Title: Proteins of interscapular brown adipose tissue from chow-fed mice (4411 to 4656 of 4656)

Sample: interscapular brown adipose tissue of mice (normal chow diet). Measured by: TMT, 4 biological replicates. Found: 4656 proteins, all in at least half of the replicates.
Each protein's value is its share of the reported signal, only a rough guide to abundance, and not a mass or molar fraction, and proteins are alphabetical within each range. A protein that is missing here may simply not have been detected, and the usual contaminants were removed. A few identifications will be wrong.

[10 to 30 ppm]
  Abca9
  Abl1
  Acp2
  Acta1
  Adam9
  Ankrd2
  Antxr2
  Apbb1ip
  Apoc4
  Appl2
  Arfip1
  Arhgap21
  Arhgap23
  Atp2c1
  B4galt1
  Bcr
  Borcs5
  Camk1d
  Casp6
  Ccdc69
  Ccnyl1
  Cd55
  Cdc16
  Cebpzos
  Cggbp1
  Clip2
  Cnot10
  Cpq
  Cryab
  Csrp3
  Dbr1
  Dctn5
  Dennd5b
  Dhrs7c
  Dicer1
  Dido1
  Dip2c
  Dnaaf10
  Dnmt1
  Drap1
  Dusp28
  Eeig1
  Emilin1
  Ephb4
  Epx
  Exog
  Fam20b
  Fbxo11
  Fbxo7
  Fgfrl1
  Fhip1b
  Fip1l1
  Fmc1
  Galnt1
  Ggact
  Gid8
  Git1
  Gm16039
  Gmppb
  Gnpnat1
  Gpat3
  Hacd3
  Heatr3
  Hoga1
  Hpdl
  Ints12
  Krtcap2
  Lamp2
  Llgl1
  Lrrc8d
  Lsm8
  Lyrm1
  Lyrm7
  Map4
  Mcf2l
  Men1
  Mid1ip1
  Mon1a
  Mpv17
  Mrm2
  Myl6b
  Nceh1
  Ncf2
  Negr1
  Nkiras2
  Nucb2
  Nudt2
  Otud4
  Otulin
  Pacs2
  Pard3
  Pisd
  Pithd1
  Pld3
  Plekha1
  Pml
  Ppbp
  Ppp1cc
  Ppp1r10
  Ppp1r13b
  Prkd2
  Prpf38b
  Prps2
  Prpsap1
  Psat1
  Ptprm
  Pxk
  Rfc2
  Rfx1
  Rgl3
  Riox2
  Rpl22
  Serpina10
  Serpine2
  Setdb1
  Sh3bgr
  Sirpa
  Slc25a31
  Slc43a1
  Sltm
  Smn1
  Sms
  Smug1
  Snap47
  Sp1
  Srpk1
  Srsf3
  Stac3
  Stk25
  Stx16
  Syk
  Tango2
  Tbc1d22a
  Tcp11l2
  Telo2
  Th
  Tmem209
  Tmem63b
  Toe1
  Tom1l2
  Tsn
  Ttc28
  Ttc5
  Ube2g1
  Uchl5
  Utp4
  Wdr13
  Wdr3
  Wdr35
  Wdr6
  Xpo4
  Zc3h11a
  Znf830

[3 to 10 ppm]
  Abhd4
  Aldh1b1
  Ankib1
  Arhgef15
  Banf1
  Bdh1
  C1qb
  Cacna1s
  Camk2a
  Casq2
  Ceacam1
  Cmya5
  Cst3
  Dohh
  Eml1
  Eva1b
  F13b
  Fbxo40
  Fen1
  Fitm1
  Foxo1
  Hhatl
  Hmcn2
  Hspb6
  Hspb7
  Jmjd1c
  Jph2
  Jsrp1
  Kdm2a
  Klhl40
  Lamtor1
  Lancl2
  Lemd3
  Lgr6
  Lmod3
  Lrrc20
  Maged2
  Map3k5
  Mrtfb
  Mta3
  Myoz2
  Mypn
  Neu2
  Nme7
  Oas1a
  Parp14
  Pdgfrb
  Plcg2
  Plod1
  Pltp
  Ppil2
  Prdx4
  Prps1
  Prr33
  Pwp1
  Rb1
  Rbm10
  Rgs10
  Rnaseh2b
  Rtn2
  Scn4a
  Serpina7
  Setd7
  Sgcg
  Sh3bgrl3
  Slc25a39
  Smg8
  Smtnl1
  Smtnl2
  Snx7
  Spart
  Sting1
  Synpo2l
  Sypl2
  Tcap
  Tmod4
  Tnnt1
  Trim72
  Trrap
  Tut7
  Vhl
  Wdr43
  Zc3hc1
  Zfyve9

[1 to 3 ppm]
  Capn3
  Hspb2
  Mybph
  Myoz3
  Scn4b
  Tnni1

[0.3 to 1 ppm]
  Klhl31
  Mlip
  Trim55